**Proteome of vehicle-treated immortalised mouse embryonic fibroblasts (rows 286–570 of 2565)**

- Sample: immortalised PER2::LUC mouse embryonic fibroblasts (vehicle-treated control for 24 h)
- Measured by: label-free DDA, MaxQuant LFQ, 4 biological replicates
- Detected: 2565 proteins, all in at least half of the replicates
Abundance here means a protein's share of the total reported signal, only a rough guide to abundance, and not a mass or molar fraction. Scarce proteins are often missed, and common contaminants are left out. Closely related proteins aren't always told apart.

286. Mtap – S-methyl-5'-thioadenosine phosphorylase; 0.057%
287. Ddx17 – Probable ATP-dependent RNA helicase DDX17; 0.057%
288. Gnai2 – Guanine nucleotide-binding protein G(i) subunit alpha-2; 0.057%
289. Anxa6 – Annexin A6; 0.056%
290. Rps7 – Small ribosomal subunit protein eS7; 0.056%
291. Txn – Thioredoxin; 0.056%
292. Rps29 – Small ribosomal subunit protein uS14; 0.056%
293. Rpl36 – Large ribosomal subunit protein eL36; 0.056%
294. Srsf2 – Serine/arginine-rich splicing factor 2; 0.056%
295. Dpysl3 – Dihydropyrimidinase-related protein 3; 0.056%
296. Rpn2 – Dolichyl-diphosphooligosaccharide--protein glycosyltransferase subunit 2; 0.055%
297. Eif3b – Eukaryotic translation initiation factor 3 subunit B; 0.055%
298. Rpl11 – Large ribosomal subunit protein uL5; 0.055%
299. H1-5 – Histone H1.5; 0.055%
300. Ppa1 – Inorganic pyrophosphatase; 0.055%
301. Myh11 – Myosin-11; 0.054%
302. Rps12 – Small ribosomal subunit protein eS12; 0.054%
303. Rpl19 – Large ribosomal subunit protein eL19; 0.054%
304. Ddx21 – Nucleolar RNA helicase 2; 0.054%
305. Psmb6 – Proteasome subunit beta type-6; 0.054%
306. Hspa4 – Heat shock 70 kDa protein 4; 0.054%
307. Eif1/Eif1b – Eukaryotic translation initiation factor 1; 0.054%
308. Mtco2 – Cytochrome c oxidase subunit 2; 0.054%
309. Naca – Nascent polypeptide-associated complex subunit alpha, muscle-specific form; 0.054%
310. Ehd2 – EH domain-containing protein 2; 0.054%
311. Rpl39 – Large ribosomal subunit protein eL39; 0.054%
312. Trim28 – Transcription intermediary factor 1-beta; 0.053%
313. Snrpf – Small nuclear ribonucleoprotein F; 0.053%
314. Uqcrc1 – Cytochrome b-c1 complex subunit 1, mitochondrial; 0.052%
315. Vars1 – Valine--tRNA ligase; 0.052%
316. Btf3l4 – Transcription factor BTF3 homolog 4; 0.052%
317. Aldh1l2 – Mitochondrial 10-formyltetrahydrofolate dehydrogenase; 0.052%
318. Rpl37a – Large ribosomal subunit protein eL43; 0.051%
319. Ywhab – 14-3-3 protein beta/alpha; 0.051%
320. Psat1 – Phosphoserine aminotransferase; 0.051%
321. Rtcb – RNA-splicing ligase RtcB homolog; 0.051%
322. Ptbp1 – Polypyrimidine tract-binding protein 1; 0.051%
323. Rab7a – Ras-related protein Rab-7a; 0.051%
324. Pcbp2 – Poly(rC)-binding protein 2; 0.051%
325. H2az2/H2az1 – Histone H2A.V; 0.051%
326. Atp5me – ATP synthase F(0) complex subunit e, mitochondrial; 0.05%
327. Paics – Bifunctional phosphoribosylaminoimidazole carboxylase/phosphoribosylaminoimidazole succinocarboxamide synthetase; 0.05%
328. Rab11a/Rab11b – Ras-related protein Rab-11A; 0.05%
329. Ahnak2 – AHNAK nucleoprotein 2; 0.049%
330. Gnb2 – Guanine nucleotide-binding protein G(I)/G(S)/G(T) subunit beta-2; 0.049%
331. Nedd8 – Ubiquitin-like protein NEDD8; 0.049%
332. Emd – Emerin; 0.049%
333. Prdx6 – Peroxiredoxin-6; 0.049%
334. Syne1 – Nesprin-1; 0.049%
335. Cdc42 – Cell division control protein 42 homolog; 0.048%
336. Septin7 – Septin-7; 0.048%
337. Tars1 – Threonine--tRNA ligase 1, cytoplasmic; 0.048%
338. Ifitm3 – Interferon-induced transmembrane protein 3; 0.048%
339. Uqcrh – Cytochrome b-c1 complex subunit 6, mitochondrial; 0.048%
340. Idh2 – Isocitrate dehydrogenase [NADP], mitochondrial; 0.048%
341. Atp1a1 – Sodium/potassium-transporting ATPase subunit alpha-1; 0.048%
342. Glud1 – Glutamate dehydrogenase 1, mitochondrial; 0.048%
343. Arpc5 – Actin-related protein 2/3 complex subunit 5; 0.048%
344. Rpl9 – Large ribosomal subunit protein uL6; 0.048%
345. Hmga2 – High mobility group protein HMGI-C; 0.047%
346. Vat1 – Synaptic vesicle membrane protein VAT-1 homolog; 0.047%
347. Cct6a – T-complex protein 1 subunit zeta; 0.047%
348. Pcmt1 – Protein-L-isoaspartate(D-aspartate) O-methyltransferase; 0.047%
349. Snrpd3 – Small nuclear ribonucleoprotein Sm D3; 0.047%
350. Dlat – Dihydrolipoyllysine-residue acetyltransferase component of pyruvate dehydrogenase complex, mitochondrial; 0.047%
351. Cox5a – Cytochrome c oxidase subunit 5A, mitochondrial; 0.047%
352. Uqcrb – Cytochrome b-c1 complex subunit 7; 0.047%
353. Sart3 – Spliceosome associated factor 3, U4/U6 recycling protein; 0.047%
354. Aldh18a1 – Delta-1-pyrroline-5-carboxylate synthase; 0.047%
355. Taf15 – TAF15 RNA polymerase II, TATA box binding protein (TBP)-associated factor; 0.046%, detected in 3 of 4
356. Atp5pf – ATP synthase peripheral stalk subunit F6, mitochondrial; 0.046%
357. Ddx5 – Probable ATP-dependent RNA helicase DDX5; 0.046%
358. Mybbp1a – Myb-binding protein 1A; 0.046%
359. Fxr1 – RNA-binding protein FXR1; 0.046%
360. Srsf1 – Serine/arginine-rich splicing factor 1; 0.045%
361. Atp5pb – ATP synthase peripheral stalk subunit b, mitochondrial; 0.045%
362. Rpl36a – Large ribosomal subunit protein eL42; 0.045%
363. Septin2 – Septin-2; 0.045%
364. Mtpn – Myotrophin; 0.045%
365. Serbp1 – SERPINE1 mRNA-binding protein 1; 0.045%
366. Myof – Myoferlin; 0.045%
367. Rps27l – Small ribosomal subunit protein eS27-like; 0.045%
368. Pck2 – Phosphoenolpyruvate carboxykinase [GTP], mitochondrial; 0.044%
369. Nedd4 – E3 ubiquitin-protein ligase NEDD4; 0.044%
370. Oxct1 – Succinyl-CoA:3-ketoacid coenzyme A transferase 1, mitochondrial; 0.044%
371. Myh6/Myh7 – Myosin-6; 0.044%, detected in 3 of 4
372. Eif3c – Eukaryotic translation initiation factor 3 subunit C; 0.044%
373. Capg – Macrophage-capping protein; 0.044%
374. Cct5 – T-complex protein 1 subunit epsilon; 0.044%
375. Ddx3x/D1Pas1 – ATP-dependent RNA helicase DDX3X; 0.044%
376. Rps10 – Small ribosomal subunit protein eS10; 0.044%
377. Ndufa4 – Cytochrome c oxidase subunit NDUFA4; 0.043%
378. Hmgb3 – High mobility group protein B3; 0.043%
379. Canx – Calnexin; 0.043%
380. Rpl29 – Large ribosomal subunit protein eL29; 0.043%
381. Eif3d – Eukaryotic translation initiation factor 3 subunit D; 0.043%
382. Cavin2 – Caveolae-associated protein 2; 0.043%
383. Rps25 – Small ribosomal subunit protein eS25; 0.043%
384. Eif6 – Eukaryotic translation initiation factor 6; 0.043%
385. Psmb1 – Proteasome subunit beta type-1; 0.042%
386. Psmc3 – 26S proteasome regulatory subunit 6A; 0.042%
387. Rpl21 – Large ribosomal subunit protein eL21; 0.042%
388. Cox6c – Cytochrome c oxidase subunit 6C; 0.042%
389. Pdia6 – Protein disulfide-isomerase A6; 0.042%
390. Rpl28 – Large ribosomal subunit protein eL28; 0.042%
391. Rps26 – Small ribosomal subunit protein eS26; 0.042%
392. Tmpo – Lamina-associated polypeptide 2, isoforms alpha/zeta; 0.042%
393. Etfb – Electron transfer flavoprotein subunit beta; 0.042%
394. Eif2s3x/Eif2s3y – Eukaryotic translation initiation factor 2 subunit 3, X-linked; 0.042%
395. Psmd4 – 26S proteasome non-ATPase regulatory subunit 4; 0.042%
396. Snrpd2 – Small nuclear ribonucleoprotein Sm D2; 0.042%
397. Rpl23 – Large ribosomal subunit protein uL14; 0.042%
398. Snrpe – Small nuclear ribonucleoprotein E; 0.041%
399. Prcc – Papillary Renal Cell carcinoma (Translocation-associated); 0.041%
400. Sars1 – Serine--tRNA ligase, cytoplasmic; 0.041%
401. Idh3a – Isocitrate dehydrogenase [NAD] subunit alpha, mitochondrial; 0.041%
402. Aars1 – Alanine--tRNA ligase, cytoplasmic; 0.041%
403. Glo1 – Lactoylglutathione lyase; 0.041%
404. Rps21 – Small ribosomal subunit protein eS21; 0.041%
405. St13 – Hsc70-interacting protein; 0.041%
406. Lpp – Lipoma-preferred partner homolog; 0.04%
407. Eloc – Elongin-C; 0.04%
408. Gng12 – Guanine nucleotide-binding protein G(I)/G(S)/G(O) subunit gamma-12; 0.04%
409. Fkbp11 – Peptidyl-prolyl cis-trans isomerase FKBP11; 0.04%
410. Hnrnpd – Heterogeneous nuclear ribonucleoprotein D0; 0.04%
411. Anxa4 – Annexin A4; 0.04%
412. Pabpn1 – Polyadenylate-binding protein 2; 0.04%
413. Fkbp4 – Peptidyl-prolyl cis-trans isomerase FKBP4; 0.04%
414. Ruvbl1 – RuvB-like 1; 0.04%
415. Acot2 – Acyl-coenzyme A thioesterase 2, mitochondrial; 0.04%
416. Nars1 – Asparagine--tRNA ligase, cytoplasmic; 0.04%
417. Cand1 – Cullin-associated NEDD8-dissociated protein 1; 0.04%
418. Csrp2 – Cysteine and glycine-rich protein 2; 0.04%
419. Rpl17 – Large ribosomal subunit protein uL22; 0.04%
420. Rpl35 – Large ribosomal subunit protein uL29; 0.039%
421. Maoa – Amine oxidase [flavin-containing] A; 0.039%
422. Rpl24 – Large ribosomal subunit protein eL24; 0.039%
423. Khsrp – Far upstream element-binding protein 2; 0.039%
424. Eif3g – Eukaryotic translation initiation factor 3 subunit G; 0.039%
425. Hnrnpul2 – Heterogeneous nuclear ribonucleoprotein U-like protein 2; 0.039%
426. Ppp1ca – Serine/threonine-protein phosphatase PP1-alpha catalytic subunit; 0.039%
427. Atp5pd – ATP synthase peripheral stalk subunit d, mitochondrial; 0.039%
428. Twf1 – Twinfilin-1; 0.038%
429. Gls – Glutaminase kidney isoform, mitochondrial; 0.038%
430. Sarnp – SAP domain-containing ribonucleoprotein; 0.038%
431. Rnh1 – Ribonuclease inhibitor; 0.038%
432. Mrps27 – Small ribosomal subunit protein mS27; 0.038%
433. Arpc4 – Actin-related protein 2/3 complex subunit 4; 0.038%
434. Prdx3 – Thioredoxin-dependent peroxide reductase, mitochondrial; 0.038%
435. Cdv3 – Protein CDV3; 0.038%
436. Cct7 – T-complex protein 1 subunit eta; 0.038%
437. Nme1 – Nucleoside diphosphate kinase A; 0.038%
438. Irf2bpl – Probable E3 ubiquitin-protein ligase IRF2BPL; 0.038%
439. Kars1 – Lysine--tRNA ligase; 0.038%
440. Snd1 – Staphylococcal nuclease domain-containing protein 1; 0.038%
441. Eif3i – Eukaryotic translation initiation factor 3 subunit I; 0.038%
442. Rbmxl1/Rbmx – RNA binding motif protein, X-linked-like-1; 0.037%
443. Snrnp70 – U1 small nuclear ribonucleoprotein 70 kDa; 0.037%
444. Ctsb – Cathepsin B; 0.037%
445. Atp1b3 – Sodium/potassium-transporting ATPase subunit beta-3; 0.037%
446. Tubb6 – Tubulin beta-6 chain; 0.037%
447. Rap1b – Ras-related protein Rap-1b; 0.037%
448. Mdh1 – Malate dehydrogenase, cytoplasmic; 0.037%
449. Ppp2r1a – Serine/threonine-protein phosphatase 2A 65 kDa regulatory subunit A alpha isoform; 0.037%
450. Rps27 – Small ribosomal subunit protein eS27; 0.037%
451. Nid2 – Nidogen-2; 0.037%
452. Basp1 – Brain acid soluble protein 1; 0.036%
453. Ruvbl2 – RuvB-like 2; 0.036%
454. Syncrip – Heterogeneous nuclear ribonucleoprotein Q; 0.036%
455. Pls3 – Plastin-3; 0.036%
456. Arpc1b – Actin-related protein 2/3 complex subunit 1B; 0.036%
457. Rps5 – Small ribosomal subunit protein uS7; 0.036%
458. Mrps23 – Small ribosomal subunit protein mS23; 0.036%
459. Cnbp – CCHC-type zinc finger nucleic acid binding protein; 0.036%
460. Anp32b – Acidic leucine-rich nuclear phosphoprotein 32 family member B; 0.036%
461. Otub1 – Ubiquitin thioesterase OTUB1; 0.036%
462. Gmps – GMP synthase [glutamine-hydrolyzing]; 0.035%
463. Anp32a – Acidic leucine-rich nuclear phosphoprotein 32 family member A; 0.035%
464. Eprs1 – Bifunctional glutamate/proline--tRNA ligase; 0.035%
465. Ewsr1 – RNA-binding protein EWS; 0.035%
466. Prep – Prolyl endopeptidase; 0.035%
467. Ahcy – Adenosylhomocysteinase; 0.035%
468. Pgrmc1 – Membrane-associated progesterone receptor component 1; 0.035%
469. Cttn – Src substrate cortactin; 0.035%
470. Sh3bgrl – Adapter Sh3bgrl; 0.035%
471. Uqcrc2 – Cytochrome b-c1 complex subunit 2, mitochondrial; 0.035%
472. Pawr – PRKC apoptosis WT1 regulator protein; 0.035%
473. Epb41l3 – Band 4.1-like protein 3; 0.035%
474. Lars1 – Leucine--tRNA ligase, cytoplasmic; 0.035%
475. Copb1 – Coatomer subunit beta; 0.034%
476. Psma5 – Proteasome subunit alpha type-5; 0.034%
477. Mtdh – Protein LYRIC; 0.034%
478. Tln1 – Talin-1; 0.034%
479. Rab1a – Ras-related protein Rab-1A; 0.034%
480. Psma6 – Proteasome subunit alpha type-6; 0.034%
481. Asns – Asparagine synthetase [glutamine-hydrolyzing]; 0.034%
482. Map4 – Microtubule-associated protein 4; 0.034%
483. Snu13 – NHP2-like protein 1; 0.034%
484. Lmnb1 – Lamin-B1; 0.033%
485. Slc7a5 – Large neutral amino acids transporter small subunit 1; 0.033%
486. Clic1 – Chloride intracellular channel protein 1; 0.033%
487. Tmed10 – Transmembrane emp24 domain-containing protein 10; 0.033%
488. Fabp5 – Fatty acid-binding protein 5; 0.033%
489. Itgb1 – Integrin beta-1; 0.033%
490. H1-0 – Histone H1.0; 0.033%
491. Macroh2a1 – Core histone macro-H2A.1; 0.032%
492. Tmsb4x – Thymosin beta-4; 0.032%
493. Ndrg1 – Protein NDRG1; 0.032%
494. Txndc5 – Thioredoxin domain-containing protein 5; 0.032%
495. Psma3 – Proteasome subunit alpha type-3; 0.032%
496. Sec13 – Protein SEC13 homolog; 0.032%
497. Dld – Dihydrolipoyl dehydrogenase, mitochondrial; 0.032%
498. Rpl34 – Large ribosomal subunit protein eL34; 0.032%
499. Atp5mf – ATP synthase F(0) complex subunit f, mitochondrial; 0.032%
500. Rplp0 – Large ribosomal subunit protein uL10; 0.032%
501. Hist2h2aa1/H2ac20 – Histone H2A type 2-A; 0.032%
502. Atp5f1c – ATP synthase F(1) complex subunit gamma, mitochondrial; 0.032%
503. Dctn2 – Dynactin subunit 2; 0.031%
504. Pdhb – Pyruvate dehydrogenase E1 component subunit beta, mitochondrial; 0.031%
505. P4ha1 – Prolyl 4-hydroxylase subunit alpha-1; 0.031%
506. Immt – MICOS complex subunit Mic60; 0.031%
507. Psmd2 – 26S proteasome non-ATPase regulatory subunit 2; 0.031%
508. Tnc – Tenascin; 0.031%
509. Cisd1 – CDGSH iron-sulfur domain-containing protein 1; 0.031%
510. Ube2v2 – Ubiquitin-conjugating enzyme E2 variant 2; 0.031%
511. Nop56 – Nucleolar protein 56; 0.031%
512. Rtn4 – Reticulon-4; 0.031%
513. Atic – Bifunctional purine biosynthesis protein ATIC; 0.031%
514. Pcna – Proliferating cell nuclear antigen; 0.031%
515. Eea1 – Early endosome antigen 1; 0.031%
516. Ddost – Dolichyl-diphosphooligosaccharide--protein glycosyltransferase 48 kDa subunit; 0.031%
517. Psmb5 – Proteasome subunit beta type-5; 0.031%
518. Eif4e – Eukaryotic translation initiation factor 4E; 0.031%
519. Coro1c – Coronin-1C; 0.031%
520. Nolc1 – Nucleolar and coiled-body phosphoprotein 1; 0.031%
521. Psmd1 – 26S proteasome non-ATPase regulatory subunit 1; 0.031%
522. Rdx – Radixin; 0.031%
523. Akr1b1 – Aldo-keto reductase family 1 member B1; 0.03%
524. Ttn – Titin; 0.03%
525. Mcm3 – DNA replication licensing factor MCM3; 0.03%
526. Nup98 – Nuclear pore complex protein Nup98-Nup96; 0.03%
527. Vcam1 – Vascular cell adhesion protein 1; 0.03%
528. Psma7 – Proteasome subunit alpha type-7; 0.03%
529. Dclk1 – Serine/threonine-protein kinase DCLK1; 0.03%
530. Abce1 – ATP-binding cassette sub-family E member 1; 0.03%
531. Uba2 – SUMO-activating enzyme subunit 2; 0.03%
532. Hyou1 – Hypoxia up-regulated protein 1; 0.03%
533. Kpnb1 – Importin subunit beta-1; 0.03%
534. Sf1 – Splicing factor 1; 0.03%
535. Epdr1 – Mammalian ependymin-related protein 1; 0.03%, detected in 3 of 4
536. Coro1b – Coronin-1B; 0.03%
537. Gspt1 – Eukaryotic peptide chain release factor GTP-binding subunit ERF3A; 0.03%
538. Park7 – Parkinson disease protein 7 homolog; 0.03%
539. Ubqln2 – Ubiquilin-2; 0.029%
540. Tufm – Elongation factor Tu, mitochondrial; 0.029%
541. Uqcrfs1 – Cytochrome b-c1 complex subunit Rieske, mitochondrial; 0.029%
542. Crabp1 – Cellular retinoic acid-binding protein 1; 0.029%
543. Serpinb6 – Serpin B6; 0.029%
544. Ubxn1 – UBX domain-containing protein 1; 0.029%
545. Ilf3 – Interleukin enhancer-binding factor 3; 0.029%
546. Vps35 – Vacuolar protein sorting-associated protein 35; 0.029%
547. Bsg – Basigin; 0.029%
548. Fhl3 – Four and a half LIM domains protein 3; 0.029%
549. Hk1 – Hexokinase-1; 0.029%
550. Rars1 – Arginine--tRNA ligase, cytoplasmic; 0.029%
551. Psma4 – Proteasome subunit alpha type-4; 0.029%
552. U2af1 – Splicing factor U2AF 35 kDa subunit; 0.029%
553. Ass1 – Argininosuccinate synthase; 0.029%
554. Pdlim5 – PDZ and LIM domain protein 5; 0.028%
555. Cox5b – Cytochrome c oxidase subunit 5B, mitochondrial; 0.028%
556. Brix1 – Ribosome biogenesis protein BRX1 homolog; 0.028%
557. Mapre1 – Microtubule-associated protein RP/EB family member 1; 0.028%
558. Adsl – Adenylosuccinate lyase; 0.028%
559. Cyb5a – Cytochrome b5; 0.028%
560. Ssb – Lupus La protein homolog; 0.028%
561. Aifm1 – Apoptosis-inducing factor 1, mitochondrial; 0.028%
562. Xrn1 – 5'-3' exoribonuclease 1; 0.028%, detected in 3 of 4
563. Capza2 – F-actin-capping protein subunit alpha-2; 0.028%
564. Rplp1 – Large ribosomal subunit protein P1; 0.028%
565. Dynlrb1 – Dynein light chain roadblock-type 1; 0.028%
566. Rbbp7 – Histone-binding protein RBBP7; 0.028%
567. Lasp1 – LIM and SH3 domain protein 1; 0.028%
568. Mxra7 – Matrix-remodeling-associated protein 7; 0.028%, detected in 3 of 4
569. Copa – Coatomer subunit alpha; 0.028%
570. H1-1 – Histone H1.1; 0.028%